== KHG/KDPG aldolase (eda) in Escherichia coli ==

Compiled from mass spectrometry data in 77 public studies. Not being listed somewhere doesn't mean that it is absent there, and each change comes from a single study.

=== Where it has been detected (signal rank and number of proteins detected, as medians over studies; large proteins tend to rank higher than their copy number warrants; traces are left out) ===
* cultured cells (Escherichia coli with Eggerthella lenta) — #150 of 1300 (1 study)
* cultured cells (Escherichia coli with Escherichia phage hildybeyeler) — #230 of 2400 (1 study)
* cultured cells — #240 of 1600 (67 studies, middle half 150 to 340)
* cultured cells (Escherichia coli with Escherichia virus T7) — #320 of 2700 (1 study)
* adhered cells — #220 of 1000 (1 study)
* biofilm — #370 of 2100 (2 studies, 320 to 430)
* cultured cells (Escherichia coli with Piromyces finnis) — #460 of 1600 (1 study)
* SNU-C5 cells (Homo sapiens with Escherichia coli) — #4900 of 9100 (1 study)

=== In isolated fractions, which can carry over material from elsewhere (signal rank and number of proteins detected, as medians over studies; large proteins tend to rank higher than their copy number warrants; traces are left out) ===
* cultured cells, soluble fraction — #140 of 2100 (1 study)
* cultured cells, insoluble fraction — #250 of 2000 (2 studies, 250 to 260)
* cultured cells, 20S particles — #200 of 1100 (1 study)
* culture medium (Escherichia phage lambda with Escherichia coli) — #230 of 1500 (1 study)
* cultured cells, OOPS interphase — #200 of 1100 (1 study)
* cultured cells, extracellular vesicles — #180 of 750 (1 study)
* cultured cells, 30S ribosomal particles — #260 of 1000 (1 study)
* cultured cells, 40S particles — #300 of 1000 (1 study)
* cultured cells, soluble high molecular weight fraction — #460 of 1800 (1 study)

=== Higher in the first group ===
* editing-deficient IleRS vs wild-type IleRS, both with clpB deletion and valine added — Escherichia coli K-12 cells — 1.6× (n=4)
* valine added vs no addition, editing-deficient IleRS with clpB deletion — Escherichia coli K-12 cells — 1.6× (n=4)
* norvaline added vs no addition, editing-deficient IleRS with clpB deletion — Escherichia coli K-12 cells — 1.8× (n=4)
* norvaline added vs no addition, editing-deficient IleRS — Escherichia coli K-12 cells — 1.9× (n=4)
* 90 min outgrowth vs stationary phase (0 min) — Escherichia coli K-12 cells growing in LB — 1.9× (n=2)
* exponential phase vs lag phase — Escherichia coli K-12 DH5α cells grown in M9LB medium — 1.4× (n=3)
* evolved K4Me2 vs K4e parental strain, during mevalonate production — engineered formatotrophic Escherichia coli K4 strains carrying the mevalonate pathway plasmid — 1.5× (n=4)
* 0.5 mM IPTG vs no IPTG, phaB plasmid — engineered E. coli strain MX203 cultures — 1.7× (n=3)
* EPEC-1 infection (2 h) vs uninfected — human SNU-C5 colorectal cancer cells — 11× (n=2)
* EPEC-1 TirAA infection (2 h) vs uninfected — human SNU-C5 colorectal cancer cells — 13× (n=2)

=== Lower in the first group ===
* periplasmic hGH production (OmpA signal peptide) vs empty vector — Escherichia coli W3110 Δrha cells carrying a rhamnose-inducible expression vector, grown in LB — 1.5× (n=3)
* early stationary phase vs exponential phase — OOPS interphase (protein-RNA adducts) from UV-cross-linked Escherichia coli K-12 DH5α cells grown in M9LB medium — 1.3× (n=3)
* nitroxoline-resistant mutant M10 vs wild type — Escherichia coli ATCC 25922 grown to early stationary phase in Mueller-Hinton broth — 1.6× (n=4)

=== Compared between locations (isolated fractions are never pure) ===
* outer membrane vesicles vs parent whole bacteria — Escherichia coli cultured cells — 2× lower (n=3)